**AQP1 Aquaporin-1, Bos taurus**

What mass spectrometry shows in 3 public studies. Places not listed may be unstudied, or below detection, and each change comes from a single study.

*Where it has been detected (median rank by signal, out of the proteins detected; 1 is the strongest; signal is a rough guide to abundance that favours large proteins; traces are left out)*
- kidney; #750 of 5200 (1 study)
- arcuate nucleus; #3000 of 4300 (1 study)

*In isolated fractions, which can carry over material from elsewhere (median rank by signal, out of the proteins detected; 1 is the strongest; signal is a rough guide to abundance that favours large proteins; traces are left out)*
- heart, mitochondria; #230 of 3500 (1 study)